PPP6R1 – Serine/threonine-protein phosphatase 6 regulatory subunit 1 in Homo sapiens (entries 1 to 216 of 648)

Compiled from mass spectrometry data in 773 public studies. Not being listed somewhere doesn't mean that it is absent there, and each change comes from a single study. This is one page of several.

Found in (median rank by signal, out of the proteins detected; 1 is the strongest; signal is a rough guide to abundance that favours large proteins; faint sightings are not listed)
• skeletal muscle myotubes: rank 310 of 3600 (1 study)
• blood: rank 460 of 3400 (1 study)
• CD4+ T cells: rank 990 of 7700 (3 studies, 830 to 2200)
• OCI-Ly1 cells: rank 1000 of 7900 (1 study)
• memory T cells: rank 880 of 5500 (1 study)
• OCI-AML5 cells: rank 920 of 5900 (1 study)
• Mono-Mac-6 cells: rank 930 of 6000 (1 study)
• naive T cells: rank 950 of 5400 (1 study)
• lymphoma cell lines: rank 1200 of 9100 (1 study)
• meninges: rank 720 of 3100 (1 study)
• KG-1 cells: rank 1000 of 6000 (1 study)
• PLB-985 cells: rank 1000 of 5900 (1 study)
• CD3+ T cells: rank 750 of 3100 (1 study)
• EOL-1 cells: rank 1000 of 5900 (1 study)
• MOLM-13 cells: rank 1000 of 5800 (3 studies, 470 to 2900)
• OCI-AML2 cells: rank 990 of 5200 (2 studies, 870 to 1100)
• MM6 cells: rank 1100 of 5900 (1 study)
• lymphoblastoid cells: rank 830 of 3600 (2 studies, 660 to 1000)
• RC-K8 cells: rank 1300 of 7800 (1 study)
• ML-2 cells: rank 1100 of 5800 (1 study)
• CD4+CCR6+ T cells: rank 1100 of 5000 (1 study)
• KG-1a cells: rank 1200 of 6000 (1 study)
• UT-7 cells: rank 1200 of 5900 (1 study)
• red blood cells: rank 430 of 760 (3 studies, 330 to 440)
• naive B cells: rank 890 of 3300 (2 studies, 530 to 1300)
• peripheral blood mononuclear cells: rank 1200 of 5900 (5 studies, 490 to 1600)
• Kasumi-1 cells: rank 1100 of 4500 (3 studies, 860 to 1800)
• JJN-3 cells: rank 1500 of 8400 (1 study)
• reticulocytes: rank 550 of 1200 (1 study)
• SIG-M5 cells: rank 1300 of 5800 (1 study)
• neutrophils: rank 940 of 3200 (3 studies, 900 to 1000)
• conventional CD4+ T cells: rank 910 of 3000 (1 study)
• bone marrow reticulocytes: rank 690 of 1700 (1 study)
• regulatory T cells: rank 930 of 3100 (1 study)
• AGS cells: rank 1200 of 5300 (3 studies, 1200 to 1700)
• SD-1 cells: rank 1300 of 5700 (1 study)
• HL-60 cells: rank 1300 of 5500 (4 studies, 770 to 2000)
• CD34+ hematopoietic stem/progenitor cells: rank 1400 of 7000 (1 study)
• PL-21 cells: rank 1300 of 5700 (1 study)
• chronic lymphocytic leukemia cells: rank 1100 of 3800 (3 studies, 800 to 1200)
• TEX cells: rank 1500 of 6800 (1 study)
• T cells: rank 1100 of 3900 (6 studies, 540 to 2000)
• CD8+ T cells: rank 860 of 2400 (4 studies, 460 to 970)
• OCI-AML3 cells: rank 1200 of 4300 (3 studies, 870 to 1400)
• RERF-LC-KJ cells: rank 1000 of 3300 (1 study)
• RS4;11 cells: rank 1400 of 5800 (1 study)
• skeletal muscle fibers: rank 1000 of 3200 (1 study)
• U937 cells: rank 1300 of 5400 (6 studies, 920 to 1900)
• 1321N1 cells: rank 1900 of 11000 (1 study)
• monocytes: rank 1000 of 2900 (4 studies, 690 to 1700)
• SET-2 cells: rank 1400 of 5900 (1 study)
• thymus: rank 1000 of 3100 (1 study)
• blood neutrophils: rank 1200 of 3900 (8 studies, middle half 1100 to 1500)
• CD8+ T cell clones: rank 1000 of 2800 (1 study)
• MUTZ-3 cells: rank 1300 of 4200 (1 study)
• induced regulatory T cells: rank 1200 of 3500 (1 study)
• MD55A3 cells: rank 1700 of 7700 (1 study)
• Jurkat cells: rank 1600 of 6200 (17 studies, middle half 1000 to 1800)
• HSB-2 cells: rank 1200 of 3300 (1 study)
• testis: rank 1500 of 5700 (1 study)
• tonsil: rank 1400 of 5000 (1 study)
• MOLT-16 cells: rank 1200 of 3400 (1 study)
• activated CD4+ T cells: rank 1200 of 3400 (1 study)
• AML cells: rank 1600 of 5800 (4 studies, 1400 to 2400)
• RCC4 cells: rank 1700 of 6300 (1 study)
• MV4-11 cells: rank 1700 of 6300 (6 studies, 860 to 2800)
• CD8+ CAR-T cells: rank 1700 of 6400 (1 study)
• D283 Med cells: rank 2100 of 9600 (1 study)
• spleen: rank 1200 of 3200 (1 study)
• U1 cells (Homo sapiens with Human immunodeficiency virus 1): rank 1700 of 6400 (1 study)
• CCRF-CEM cells: rank 1300 of 3600 (1 study)
• HCCLM3 cells: rank 1600 of 5800 (1 study)
• NALM-6 cells: rank 2000 of 8100 (1 study)
• SCC13 cells: rank 1400 of 4400 (1 study)
• macrophages: rank 1300 of 3600 (2 studies, 880 to 1700)
• THP-1 cells: rank 1400 of 4400 (20 studies, middle half 1100 to 1800)
• LS180 cells: rank 2300 of 11000 (1 study)
• ME-1 cells: rank 1700 of 5800 (1 study)
• RPMI-8226 cells: rank 1700 of 6200 (2 studies, 1300 to 2100)
• B cells: rank 1500 of 4400 (2 studies, 490 to 2500)
• KARPAS-45 cells: rank 1300 of 3400 (1 study)
• CD4+ CAR-T cells: rank 1600 of 5100 (1 study)
• LOUCY cells: rank 1400 of 3600 (1 study)
• low-density neutrophils: rank 1300 of 3200 (1 study)
• umbilical cord blood: rank 1100 of 2200 (1 study)
• THP-1 cells (Homo sapiens with Semliki Forest virus): rank 1600 of 4900 (1 study)
• SK-MEL-28 cells: rank 2300 of 11000 (1 study)
• ALL-SIL cells: rank 1300 of 3300 (1 study)
• HEK293 Flp-In cells: rank 2100 of 8400 (1 study)
• Merkel cell carcinoma xenograft tumor (Homo sapiens with Mus musculus): rank 2400 of 11000 (1 study)
• SKM-1 cells: rank 1800 of 6000 (1 study)
• P12-ICHIKAWA cells: rank 1300 of 3300 (1 study)
• head and neck squamous cell carcinoma tumor: rank 2200 of 9200 (1 study)
• bronchoalveolar lavage fluid: rank 1300 of 3300 (2 studies, 1000 to 1700)
• PEER cells: rank 1400 of 3400 (1 study)
• cultured breast cell line: rank 2000 of 6900 (1 study)
• skull: rank 1500 of 4200 (2 studies, 910 to 2100)
• AML blasts: rank 1800 of 5800 (2 studies, 1600 to 2100)
• SUP-T1 cells: rank 1300 of 3100 (1 study)
• HEK293T cells (Homo sapiens with Severe acute respiratory syndrome coronavirus 2): rank 1700 of 5200 (1 study)
• pelvis bone marrow: rank 1800 of 5500 (1 study)
• HUVEC-CS cells: rank 1900 of 5900 (1 study)
• THP-1 macrophages: rank 1700 of 4800 (8 studies, middle half 1500 to 2000)
• THP-1 macrophages (Homo sapiens with Vaccinia virus): rank 2100 of 7200 (1 study)
• blood platelets: rank 1500 of 3700 (2 studies)
• HEL92.1.7 cells: rank 1900 of 5800 (1 study)
• adipose tissue mast cells: rank 1400 of 3000 (1 study)
• intestinal organoid monolayers (Homo sapiens with microbial community): rank 2000 of 6300 (1 study)
• sperm: rank 1700 of 4500 (6 studies, 910 to 2100)
• HMy2.C1R cells: rank 2200 of 7700 (1 study)
• NCI-H1568 cells: rank 2100 of 7200 (1 study)
• A549 cells (Homo sapiens with Influenza B virus): rank 1800 of 5300 (1 study)
• UPMM3 cells: rank 1400 of 3200 (1 study)
• LM3 cells: rank 1800 of 5300 (1 study)
• SaOS-2 cells: rank 1800 of 5400 (2 studies, 1200 to 2500)
• peripheral blood AML blasts: rank 1900 of 5500 (1 study)
• skin fibroblasts: rank 1700 of 4300 (6 studies, 72 to 2800)
• iPSC-derived cortical neurons: rank 1900 of 5500 (2 studies, 980 to 2800)
• vertebra: rank 1900 of 5700 (1 study)
• leukemic stem/progenitor cells: rank 2300 of 7800 (1 study)
• mature monocyte-derived dendritic cells: rank 1600 of 3800 (1 study)
• monocyte-derived mature dendritic cells: rank 1600 of 3900 (1 study)
• mature monocyte-derived dendritic cells (Homo sapiens with human herpesvirus 1): rank 1600 of 3800 (1 study)
• A549 cells (Homo sapiens with Simian adenovirus Y25 with Severe acute respiratory syndrome coronavirus 2): rank 2100 of 6400 (1 study)
• MM.1S cells: rank 1900 of 5600 (8 studies, middle half 1300 to 2100)
• skin mast cells: rank 1400 of 2900 (1 study)
• GAMG cells: rank 2200 of 7000 (2 studies, 2100 to 2200)
• peripheral blood leukemia cells: rank 1900 of 5600 (3 studies, 1800 to 2000)
• Ramos cells: rank 1900 of 5500 (4 studies, 1700 to 2200)
• HPB-ALL cells: rank 1500 of 3200 (1 study)
• MOLT-4 cells: rank 2000 of 5600 (2 studies, 1700 to 2200)
• lentoid bodies: rank 2500 of 8700 (1 study)
• monocyte-derived mature dendritic cells (Homo sapiens with Human alphaherpesvirus 1): rank 1700 of 3900 (1 study)
• melanoma: rank 2300 of 7300 (3 studies, 2100 to 2600)
• BJ-5ta cells: rank 2100 of 6400 (1 study)
• mature monocyte-derived dendritic cells (Homo sapiens with human herpesvirus 2): rank 1600 of 3800 (1 study)
• monocyte-derived mature dendritic cells (Homo sapiens with Human alphaherpesvirus 2): rank 1700 of 3900 (1 study)
• hematopoietic stem cells: rank 1600 of 3500 (1 study)
• NB4 cells: rank 1900 of 4900 (2 studies, 1500 to 2300)
• vertebra bone marrow: rank 2000 of 5400 (1 study)
• 92-1 cells: rank 1500 of 2900 (1 study)
• platelets: rank 1600 of 3500 (4 studies, 1100 to 2200)
• retinal pigment epithelium: rank 2400 of 7100 (1 study)
• H1975 cells: rank 1500 of 3000 (1 study)
• peripheral blood leukocytes: rank 1800 of 4100 (1 study)
• SNU-C5 cells (Homo sapiens with Escherichia coli): rank 2700 of 9100 (1 study)
• mesenchymal stem cells: rank 2400 of 6900 (2 studies, 1900 to 2800)
• MEG-01 cells: rank 2400 of 7300 (2 studies, 2200 to 2700)
• monocyte-derived dendritic cells: rank 1300 of 2100 (1 study)
• 2-cell embryo: rank 2200 of 6100 (1 study)
• lung: rank 2400 of 7300 (4 studies, 2000 to 3400)
• A549-ACE2 cells (Homo sapiens with Severe acute respiratory syndrome-related coronavirus): rank 2200 of 5700 (1 study)
• A2780 cells: rank 2500 of 7300 (3 studies, 2100 to 2600)
• A-498 cells: rank 2100 of 5300 (2 studies, 1900 to 2300)
• COR-L24 cells: rank 2700 of 8500 (1 study)
• monocytes (Homo sapiens with Zika virus): rank 1500 of 2800 (1 study)
• urothelial tumor cells: rank 1800 of 3700 (1 study)
• microglia: rank 2500 of 7200 (1 study)
• SK-MEL-2 cells: rank 2400 of 6600 (1 study)
• UPMM2 cells: rank 1600 of 3000 (1 study)
• cervical squamous cell carcinoma cells: rank 2300 of 6300 (1 study)
• pelvis: rank 2200 of 5400 (1 study)
• WM239A cells: rank 2500 of 7200 (1 study)
• 1BR3-hTERT cells: rank 2600 of 7400 (1 study)
• THP-1 cells (Homo sapiens with Mycobacterium marinum): rank 1600 of 3100 (1 study)
• mobilized peripheral blood CD34+ cells: rank 2700 of 8300 (1 study)
• H4 cells: rank 2100 of 5100 (1 study)
• T-ALL cells: rank 2100 of 4800 (2 studies, 1000 to 3100)
• bone marrow mesenchymal stem cells: rank 2200 of 5500 (2 studies, 1200 to 3300)
• U-87 MG cells: rank 2700 of 7900 (2 studies, 1800 to 3500)
• exocrine pancreas: rank 2500 of 6700 (1 study)
• H460 cells: rank 2400 of 6500 (1 study)
• PSN1 cells: rank 2900 of 8900 (1 study)
• placenta barrier model: rank 2600 of 7000 (1 study)
• bronchial epithelial cells (Homo sapiens with Severe acute respiratory syndrome coronavirus 2): rank 2200 of 5400 (1 study)
• Burkitt lymphoma tumor: rank 2100 of 4900 (1 study)
• glioblastoma cells: rank 2600 of 7200 (3 studies, 2400 to 3100)
• A549 cells (Homo sapiens with Influenza A virus): rank 2600 of 7100 (4 studies, 2100 to 4500)
• bronchial epithelial cells: rank 2100 of 4600 (2 studies, 1900 to 2200)
• SNU-C5 cells: rank 2700 of 8000 (1 study)
• HPAC cells: rank 2400 of 6100 (1 study)
• KMS-34 cells: rank 2100 of 4700 (1 study)
• BLM cells: rank 2700 of 7700 (1 study)
• K562 cells: rank 2400 of 5900 (23 studies, middle half 2200 to 2700)
• LS1034 cells: rank 2700 of 7900 (1 study)
• RKO cells: rank 2500 of 6500 (6 studies, 2000 to 3500)
• lung tumor: rank 2300 of 5700 (4 studies, 1800 to 2700)
• urothelial tumoroids: rank 1900 of 3800 (1 study)
• MDA-MB-468 cells: rank 2500 of 6200 (4 studies, 1400 to 2900)
• AsPC-1 cells: rank 2600 of 6700 (1 study)
• skull bone marrow: rank 2100 of 4300 (1 study)
• gingival crevicular fluid (Homo sapiens with microbial community): rank 1600 of 2500 (1 study)
• CD34+ bone marrow cells: rank 2000 of 4100 (1 study)
• bronchial epithelial cells (Homo sapiens with Severe acute respiratory syndrome-related coronavirus): rank 2400 of 5400 (1 study)
• SKOV3-IP1 cells: rank 2500 of 6300 (1 study)
• pancreatic islets: rank 2400 of 5800 (2 studies, 2000 to 2900)
• cultured cancer cells: rank 2900 of 8300 (1 study)
• MFM223 and MDA-MB-231 cells: rank 2700 of 6900 (1 study)
• hTERT RPE-1 cells: rank 2800 of 7800 (2 studies, 2600 to 3100)
• PC-3 cells: rank 2500 of 5800 (10 studies, middle half 2100 to 2600)
• iPSC-derived microglia: rank 2600 of 6500 (3 studies, 1300 to 2800)
• Flp-In T-REx 293 cells: rank 3000 of 8300 (1 study)
• renal proximal tubular epithelial cells (Homo sapiens with BK polyomavirus): rank 2800 of 7500 (1 study)
• iPSC-derived myoblasts: rank 2500 of 5700 (1 study)
• LPS141 cells: rank 2700 of 6600 (1 study)
• SW1990 cells: rank 2700 of 7000 (1 study)
• BeWo b30 cells: rank 2100 of 4000 (1 study)
• ovarian clear cell carcinoma cells: rank 2600 of 6100 (1 study)
• MNT-1 cells: rank 2500 of 5800 (2 studies, 2400 to 2600)
• circulating osteoprogenitor cells: rank 1800 of 2900 (1 study)
• naive pluripotent stem cells: rank 2200 of 4300 (1 study)
• pancreatic tumor: rank 3000 of 8200 (2 studies, 2800 to 3300)
• PANC-1 cells: rank 2800 of 7200 (4 studies, 2300 to 3800)
• A673 cells: rank 2600 of 5900 (2 studies, 2100 to 3100)
• germinal vesicle oocytes: rank 2600 of 6000 (1 study)
• giant cell tumor of bone cells: rank 2800 of 7000 (1 study)